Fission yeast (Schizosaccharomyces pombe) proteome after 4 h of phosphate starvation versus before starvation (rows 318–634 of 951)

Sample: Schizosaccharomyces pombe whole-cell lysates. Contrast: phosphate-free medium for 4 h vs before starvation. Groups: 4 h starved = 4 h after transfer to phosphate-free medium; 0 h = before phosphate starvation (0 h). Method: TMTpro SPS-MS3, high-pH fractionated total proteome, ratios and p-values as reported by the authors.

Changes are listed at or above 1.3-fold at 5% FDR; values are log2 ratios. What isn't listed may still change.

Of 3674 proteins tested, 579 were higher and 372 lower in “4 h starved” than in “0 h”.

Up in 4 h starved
Gene	Protein	Log2 fold change
SPAC15E1.10	Silencing boundary-establishment protein FUB1-like protein	+1.0
pho1	Acid phosphatase	+1.0
atg20	Autophagy-related protein 20	+1.0
SPBC23G7.10c	Putative NADPH dehydrogenase C23G7.10c	+1.0
mam1	Mating factor M secretion protein mam1	+1.0
mug14	Meiotically up-regulated gene 14 protein	+1.0
bfr1	Brefeldin A resistance protein	+1.0
gpc1	Glycerophosphocholine acyltransferase 1	+0.9
mug135	Meiotically up-regulated gene 135 protein	+0.9
SPAC4G8.03c	Pumilio domain-containing protein C4G8.03c	+0.9
SPCC622.15c	Uncharacterized protein C622.15c	+0.9
SPBC216.03	UPF0659 protein C216.03	+0.9
ams1	Alpha-mannosidase	+0.9
sst4	Vacuolar protein sorting-associated protein 27	+0.9
SPAC11D3.15	Uncharacterized protein C11D3.15	+0.9
SPAC17G6.03	Uncharacterized protein C17G6.03	+0.9
SPAP32A8.02	Uncharacterized oxidoreductase P32A8.02	+0.9
SPBC23E6.01c	Uncharacterized RNA-binding protein C23E6.01c	+0.9
bcp1	Peroxiredoxin bcp1	+0.9
SPAC24C9.08	Uncharacterized carboxypeptidase C24C9.08	+0.9
osm1	Fumarate reductase	+0.9
SPBC26H8.11c	Uncharacterized protein C26H8.11c	+0.9
SPAC25G10.01	Uncharacterized RNA-binding protein C25G10.01	+0.9
gyp7	GTPase-activating protein gyp7	+0.9
SPBC18H10.05	Uncharacterized WD repeat-containing protein C18H10.05	+0.9
SPAC1F7.09c	Probable allantoicase	+0.9
dak1	Dihydroxyacetone kinase 1	+0.9
pik3	Phosphatidylinositol 3-kinase pik3	+0.9
SPAC4H3.04c	MEMO1 family protein C4H3.04c	+0.9
SPBC725.05c	Uncharacterized pyrophosphatase/phosphodiesterase C725.05c	+0.9
SPAC1399.05c	Uncharacterized transcriptional regulatory protein C1399.05c	+0.9
SPBC36.03c	Uncharacterized transporter C36.03c	+0.9
SPBC12C2.04	Uncharacterized protein C12C2.04	+0.8
SPCC736.13	Uncharacterized oxidoreductase C736.13	+0.8
SPCC63.14	Uncharacterized protein C63.14	+0.8
SPCC965.09	Probable nitrilase C965.09	+0.8
mug191	Meiotically up-regulated gene 191 protein	+0.8
SPCC61.05	Uncharacterized membrane protein C61.05	+0.8
SPBC428.10	Uncharacterized protein C428.10	+0.8
tum1	Probable 3-mercaptopyruvate sulfurtransferase	+0.8
atg1	Serine/threonine-protein kinase atg1	+0.8
SPCC1235.01	Uncharacterized protein C1235.01	+0.8
cho1	Phosphatidyl-N-methylethanolamine N-methyltransferase	+0.8
yakc	Aldo-keto reductase yakc [NADP(+)]	+0.8
tps1	Alpha,alpha-trehalose-phosphate synthase [UDP-forming]	+0.8
atg18	Autophagy-related protein 18	+0.8
SPBC1346.03	Hid-1 family protein P19A11.07c	+0.8
ptc1	Protein phosphatase 2C homolog 1	+0.8
tps2	Trehalose-phosphatase	+0.8
npc2	Phosphatidylglycerol/phosphatidylinositol transfer protein	+0.8
fsv1	Syntaxin-like protein fsv1	+0.8
gos1	Protein transport protein gos1	+0.8
tpp2	Tripeptidyl-peptidase 2 homolog	+0.8
SPAC19G12.04	Ureidoglycolate lyase	+0.8
SPAC1B3.20	Uncharacterized protein C1B3.20	+0.8
MDH1	Malate dehydrogenase, mitochondrial	+0.8
SPCC285.04	Probable 5-hydroxyisourate hydrolase	+0.8
SPCC1020.05	Uncharacterized protein C1020.05	+0.8
pof13	F-box protein pof13	+0.8
vtc2	Vacuolar transporter chaperone complex subunit 2	+0.8
mmm1	Maintenance of mitochondrial morphology protein 1	+0.8
SPCC594.04c	Uncharacterized protein C594.04c	+0.8
SPCC622.11	LIMR family protein C622.11	+0.8
pmp20	Peroxisomal membrane associated protein 20	+0.8
cox12	Cytochrome c oxidase subunit 12, mitochondrial	+0.8
epr1	ER-phagy receptor 1	+0.8
SPBC1683.05	Uncharacterized permease C1683.05	+0.8
SPAC2E11.15	Uncharacterized protein UNK4,15	+0.8
nhp6	Non-histone chromosomal protein 6	+0.7
SPBC16A3.02c	Zinc-type alcohol dehydrogenase-like protein C16A3.02c	+0.7
SPAC30D11.01c	Uncharacterized family 31 glucosidase C30D11.01c	+0.7
ppk34	Serine/threonine-protein kinase ppk34	+0.7
cgs1	cAMP-dependent protein kinase regulatory subunit	+0.7
SPCC24B10.02c	Uncharacterized kinase C24B10.02c	+0.7
SPBC3H7.08c	Uncharacterized protein C3H7.08c	+0.7
SPAC23A1.14c	Uncharacterized trans-sulfuration enzyme C23A1.14c	+0.7
SPAC24H6.08	Uncharacterized protein C24H6.08	+0.7
clu1	Clustered mitochondria protein homolog	+0.7
SPCC663.15c	Uncharacterized protein C663.15c	+0.7
SPAC16C9.01c	Uncharacterized protein C16C9.01c	+0.7
SPBC1709.16c	4,5-DOPA dioxygenase extradiol-like protein	+0.7
eno102	Enolase 1-2	+0.7
gpd1	Glycerol-3-phosphate dehydrogenase [NAD(+)] 1	+0.7
SPAC167.05	Uncharacterized protein C167.05	+0.7
nem1	Nuclear envelope morphology protein 1	+0.7
nvj2	Nucleus-vacuole junction protein 2	+0.7
mei2	Meiosis protein mei2	+0.7
klp8	Kinesin-like protein 8	+0.7
SPBC18A7.01	Uncharacterized peptidase C18A7.01	+0.7
sst2	AMSH-like protease sst2	+0.7
git1	Adenylate cyclase activation protein git1	+0.7
str3	Cystathionine beta-lyase	+0.7
SPAC630.07c	Uncharacterized protein C630.07c	+0.7
vps1302	Intermembrane lipid transfer protein vps1302	+0.7
mid2	Septin ring organizing protein mid2	+0.7
SPBC609.01	Uncharacterized ribonuclease C609.01	+0.7
scs22	Vesicle-associated membrane protein-associated protein scs22	+0.7
ppn1	Endopolyphosphatase	+0.7
SPBC1773.17c	Putative 2-hydroxyacid dehydrogenase C1773.17c	+0.7
gdh2	Probable NAD-specific glutamate dehydrogenase	+0.7
whi5	Cell cycle transcriptional repressor whi5	+0.7
SPAC6C3.08	Ankyrin repeat-containing protein C6C3.08	+0.7
ayr1	NADPH-dependent 1-acyldihydroxyacetone phosphate reductase	+0.7
mag1	DNA-3-methyladenine glycosylase 1	+0.7
hsp78	Heat shock protein 78, mitochondrial	+0.7
SPCC663.06c	Uncharacterized oxidoreductase C663.06c	+0.7
pap1	AP-1-like transcription factor	+0.7
mxr1	Probable peptide methionine sulfoxide reductase	+0.7
rbk1	Ribokinase	+0.7
SPAPB2B4.06	UPF0644 protein PB2B4.06	+0.7
pof9	F-box protein pof9	+0.7
gpd3	Glyceraldehyde-3-phosphate dehydrogenase 2	+0.7
SPBC17D11.08	Uncharacterized WD repeat-containing protein C17D11.08	+0.7
ssd1	Succinate-semialdehyde dehydrogenase [NADP(+)] 1	+0.7
SPAC2E11.10	Putative 2-hydroxyacid dehydrogenase UNK4.10	+0.7
SPBC19G7.18c	Uncharacterized protein C19G7.18c	+0.7
SPAC57A10.08c	Abhydrolase domain-containing protein C57A10.08c	+0.7
wss2	DNA-dependent metalloprotease WSS1 homolog 2	+0.7
plr1	Pyridoxal reductase	+0.7
SPAC3A12.08	Uncharacterized protein C3A12.08	+0.7
fyu1	Probable UTP--glucose-1-phosphate uridylyltransferase	+0.7
fhn1	Non-classical export protein 2 homolog	+0.7
SPBC2F12.05c	Oxysterol-binding protein homolog C2F12.05c	+0.7
SPAC18G6.01c	Uncharacterized protein C18G6.01c	+0.7
vip1	Protein vip1	+0.7
mug56	Forespore membrane adapter protein MUG56	+0.7
SPBC8E4.04	Uncharacterized oxidoreductase C8E4.04	+0.7
eaf1	Ell1-associated factor 1	+0.7
SPBC2A9.02	Uncharacterized protein C2A9.02	+0.7
vtc4	Vacuolar transporter chaperone complex subunit 4	+0.7
SPBC1271.14	Arginine biosynthesis bifunctional protein ArgJ, mitochondrial	+0.7
gpa1	Guanine nucleotide-binding protein alpha-1 subunit	+0.7
SPBC1711.12	Dipeptidyl-peptidase 5	+0.7
psi1	Protein psi1	+0.6
gcv2	Putative glycine dehydrogenase (decarboxylating), mitochondrial	+0.6
pmc1	Calcium-transporting ATPase 2	+0.6
SPAC167.07c	Probable E3 ubiquitin protein ligase C167.07c	+0.6
tmp1	Thymidylate kinase	+0.6
SPAPB1A10.05	Uncharacterized protein PB1A10.05	+0.6
hsp3106	Glutathione-independent glyoxalase DJ-1	+0.6
git11	Guanine nucleotide-binding protein subunit gamma	+0.6
sry1	Serine racemase	+0.6
SPCC1450.12	PX domain-containing protein C1450.12	+0.6
ubp9	Probable ubiquitin carboxyl-terminal hydrolase 9	+0.6
SPAC3A11.10c	Uncharacterized dipeptidase C3A11.10c	+0.6
chr2	Chitin synthase regulatory factor 2	+0.6
sod2	Superoxide dismutase [Mn], mitochondrial	+0.6
SPCC1919.12c	Vacuolar membrane protease	+0.6
SPCC1827.07c	Protein SYG1 homolog	+0.6
SPBP35G2.12	Uncharacterized Nudix hydrolase P35G2.12	+0.6
spk1	Mitogen-activated protein kinase spk1	+0.6
gid2	E3 ubiquitin-protein ligase gid2	+0.6
vps28	Vacuolar protein sorting-associated protein 28 homolog	+0.6
SPCC162.06c	Uncharacterized protein C162.06c	+0.6
hsv2	SVP1-like protein 2	+0.6
psp3	Subtilase-type proteinase psp3	+0.6
wtf14	Wtf element wtf14	+0.6
SPAC15E1.04	Probable thymidylate synthase	+0.6

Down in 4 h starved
Symbol	Description	Log2 fold change
SPCC965.13	Uncharacterized transporter C965.13	-0.6
rps13	Small ribosomal subunit protein uS15	-0.6
SPCP1E11.10	Ankyrin repeat-containing protein P1E11.10	-0.6
ade9	C-1-tetrahydrofolate synthase, mitochondrial	-0.6
rpl26	Large ribosomal subunit protein uL24	-0.6
spb4	ATP-dependent rRNA helicase spb4	-0.6
tif451	Eukaryotic translation initiation factor 4E-1	-0.6
trm112	Multifunctional methyltransferase subunit trm112	-0.6
SPBC3B8.09	Uncharacterized protein C3B8.09	-0.6
rpl3202	Large ribosomal subunit protein eL32A	-0.6
pib2	Glutamine sensor pib2	-0.6
rio2	Serine/threonine-protein kinase rio2	-0.5
rpl4301	Large ribosomal subunit protein eL43A	-0.5
rpl1701	Large ribosomal subunit protein uL22A	-0.5
SPAC13G7.12c	Choline kinase	-0.5
sim4	Inner kinetochore subunit sim4	-0.5
kap123	Probable importin subunit beta-4	-0.5
rmt3	Ribosomal protein arginine N-methyltransferase rmt3	-0.5
rpl1201	Large ribosomal subunit protein uL11A	-0.5
fcf2	rRNA-processing protein fcf2	-0.5
ytm1	Ribosome biogenesis protein ytm1	-0.5
dbp4	ATP-dependent RNA helicase dbp4	-0.5
rps21	Small ribosomal subunit protein eS21	-0.5
rps5	Small ribosomal subunit protein uS7A	-0.5
enp2	Ribosome biogenesis protein enp2 homolog	-0.5
SPBC3B8.06	Uncharacterized membrane protein C3B8.06	-0.5
mpp10	U3 small nucleolar ribonucleoprotein protein mpp10	-0.5
rps102	Small ribosomal subunit protein eS1B	-0.5
utp7	Probable U3 small nucleolar RNA-associated protein 7	-0.5
nop58	Nucleolar protein 58	-0.5
rpl22	Large ribosomal subunit protein eL22	-0.5
SPBC13G1.09	Uncharacterized protein C13G1.09	-0.5
SPAC1B9.03c	Brix domain-containing protein C1B9.03c	-0.5
rpa49	DNA-directed RNA polymerase I subunit rpa49	-0.5
SPBC1271.04c	Probable deoxyhypusine synthase	-0.5
zuo1	Zuotin	-0.5
rli1	Translation initiation factor rli1	-0.5
SPAC328.09	Probable mitochondrial 2-oxodicarboxylate carrier	-0.5
mep33	mRNA export protein 33	-0.5
ptc2	Protein phosphatase 2C homolog 2	-0.5
oac1	Mitochondrial oxaloacetate transport protein	-0.5
dea2	Adenine deaminase	-0.5
rps1002	Small ribosomal subunit protein eS10B	-0.5
rpl14	Large ribosomal subunit protein eL14	-0.5
cid14	Poly(A) RNA polymerase cid14	-0.5
utp25	U3 small nucleolar RNA-associated protein 25	-0.5
rpa43	DNA-directed RNA polymerase I subunit rpa43	-0.5
rps1701	Small ribosomal subunit protein eS17A	-0.5
rnp24	RNA-binding protein rnp24	-0.5
rpc6	Probable DNA-directed RNA polymerase III subunit rpc6	-0.5
SPCC550.15c	Cytoplasmic 60S subunit biogenesis factor SPCC550.15c	-0.5
gar1	H/ACA ribonucleoprotein complex subunit gar1	-0.5
nmd3	60S ribosomal export protein nmd3	-0.5
SPCC1223.14	Chorismate synthase	-0.5
nop9	Nucleolar protein 9	-0.5
zpr1	Zinc finger chaperone zpr1	-0.5
rps402	Small ribosomal subunit protein eS4B	-0.5
rps001	Small ribosomal subunit protein uS2A	-0.5
rrp14n	Ribosomal RNA-processing protein 14-N	-0.5
rpl13	Large ribosomal subunit protein eL13	-0.5
skb15	Shk1 kinase-binding protein 15	-0.5
rps1802	Small ribosomal subunit protein uS13B	-0.5
gua2	GMP synthase [glutamine-hydrolyzing]	-0.5
rpl2402	Large ribosomal subunit protein eL24B	-0.5
puf6	Pumilio homology domain family member 6	-0.5
rsa4	Ribosome assembly protein 4	-0.5
sds21	Serine/threonine-protein phosphatase PP1-2	-0.5
SPAC2E1P5.05	Uncharacterized WD repeat-containing protein C2E1P5.05	-0.5
bud22	Protein bud22	-0.5
arx1	Probable metalloprotease arx1	-0.5
tef3	Elongation factor 3	-0.5
SPAC23C4.06c	UPF0665 family protein C23C4.06c	-0.5
trm82	tRNA (guanine-N(7)-)-methyltransferase non-catalytic subunit trm82	-0.5
SPAC9.07c	Uncharacterized GTP-binding protein C9.07c	-0.5
cns1	Hsp70/Hsp90 co-chaperone cns1	-0.5
hom2	Aspartate-semialdehyde dehydrogenase	-0.5
drs1	ATP-dependent RNA helicase drs1	-0.5
nse1	Non-structural maintenance of chromosomes element 1	-0.5
SPAC57A7.12	Heat shock protein 70 homolog C57A7.12	-0.5
rps502	Small ribosomal subunit protein uS7B	-0.5
rpl803	Large ribosomal subunit protein uL2C	-0.5
nop56	Nucleolar protein 56	-0.5
snu13	13 kDa ribonucleoprotein-associated protein	-0.5
SPAC1565.05	Uncharacterized protein C1565.05	-0.5
rps29	Small ribosomal subunit protein uS14	-0.5
rps801	Small ribosomal subunit protein eS8A	-0.5
met14	Adenylyl-sulfate kinase	-0.5
rpl901	Large ribosomal subunit protein uL6A	-0.5
SPCC1450.10c	Cytosolic Fe-S cluster assembly factor NAR1 homolog	-0.5
utp4	U3 small nucleolar RNA-associated protein 4	-0.5
SPAC57A7.06	Uncharacterized protein C57A7.06	-0.5
utp22	U3 small nucleolar RNA-associated protein 22	-0.5
rps2401	Small ribosomal subunit protein eS24A	-0.5
rps901	Small ribosomal subunit protein uS4A	-0.5
SPAC1527.03	Uncharacterized HTH La-type RNA-binding protein C1527.03	-0.5
rrp7	Ribosomal RNA-processing protein 7	-0.5
rps3	Small ribosomal subunit protein uS3	-0.5
rps1901	Small ribosomal subunit protein eS19A	-0.5
rpl501	Large ribosomal subunit protein uL18A	-0.5
byr3	Cellular nucleic acid-binding protein homolog	-0.5
dus2	tRNA-dihydrouridine(20) synthase [NAD(P)+]	-0.5
utp11	Probable U3 small nucleolar RNA-associated protein 11	-0.5
SPCC736.07c	Uncharacterized protein C736.07c	-0.5
rps1102	Small ribosomal subunit protein uS17B	-0.5
cbf11	Transcription factor cbf11	-0.5
SPAC4F10.09c	Uncharacterized protein C4F10.09c	-0.5
SPBC36.01c	Uncharacterized transporter C36.01c	-0.5
rps002	Small ribosomal subunit protein uS2B	-0.5
SPBC29A3.06	Probable U3 small nucleolar RNA-associated protein 18	-0.5
mra1	Ribosomal RNA small subunit methyltransferase mra1	-0.5
mrd1	Multiple RNA-binding domain-containing protein 1	-0.5
utp13	Probable U3 small nucleolar RNA-associated protein 13	-0.5
utp16	U3 small nucleolar RNA-associated protein 16	-0.5
ded1	ATP-dependent RNA helicase ded1	-0.5
rps1201	Small ribosomal subunit protein eS12A	-0.5
prs1	Putative proline--tRNA ligase C19C7.06	-0.5
pdt1	Manganese transporter pdt1	-0.5
rps1702	Small ribosomal subunit protein eS17B	-0.5
fib1	rRNA 2'-O-methyltransferase fibrillarin	-0.5
rps2	Small ribosomal subunit protein uS5	-0.5
tif212	Probable eukaryotic translation initiation factor 2 subunit beta	-0.4
gua1	Inosine-5'-monophosphate dehydrogenase	-0.4
SPAC1B3.09c	Uncharacterized NOC2 family protein C1B3.09c	-0.4
cms1	Protein cms1	-0.4
SPBC1604.06c	Uncharacterized protein C1604.06c	-0.4
pam16	Mitochondrial import inner membrane translocase subunit tim16	-0.4
SPBC16E9.10c	Uncharacterized AAA domain-containing protein C16E9.10c	-0.4
rpl6	Large ribosomal subunit protein eL6	-0.4
crb3	Pre-rRNA-processing protein crb3/ipi3	-0.4
trm732	tRNA (32-2'-O)-methyltransferase regulator trm732	-0.4
rif1	Telomere length regulator protein rif1	-0.4
rps7	Small ribosomal subunit protein eS7	-0.4
SPBC365.11	GRIP and coiled-coil domain-containing protein C365.11	-0.4
sgf29	SAGA complex subunit Sgf29	-0.4
rpl2701	Large ribosomal subunit protein eL27A	-0.4
rpb8	DNA-directed RNA polymerases I, II, and III subunit RPABC3	-0.4
ura5	Orotate phosphoribosyltransferase	-0.4
pac1	Double-strand-specific pac1 ribonuclease	-0.4
pac2	cAMP-independent regulatory protein pac2	-0.4
rki1	Ribose-5-phosphate isomerase	-0.4
rpl701	Large ribosomal subunit protein uL30C	-0.4
SPBC713.04c	Periodic tryptophan protein 2 homolog	-0.4
cbh2	CENP-B homolog protein 2	-0.4
rpl1101	Large ribosomal subunit protein uL5A	-0.4
sir1	Sulfite reductase [NADPH] subunit beta	-0.4
cpd1	tRNA (adenine(58)-N(1))-methyltransferase catalytic subunit trm61	-0.4
mpc2	Probable mitochondrial pyruvate carrier 2	-0.4
rpl35	Large ribosomal subunit protein uL29	-0.4
rpl31	Large ribosomal subunit protein eL31	-0.4
zfs1	Zinc finger protein zfs1	-0.4
SPBP16F5.06	Uncharacterized RNA-binding protein P16F5.06	-0.4
ctu2	Cytoplasmic tRNA 2-thiolation protein 2	-0.4
rpl1702	Large ribosomal subunit protein uL22B	-0.4
eft201	Elongation factor 2	-0.4
SPAC27E2.03c	Obg-like ATPase 1	-0.4
rps1402	Small ribosomal subunit protein uS11B	-0.4
bms1	Ribosome biogenesis protein bms1	-0.4
rex4	RNA exonuclease 4	-0.4
utp10	U3 small nucleolar RNA-associated protein 10	-0.4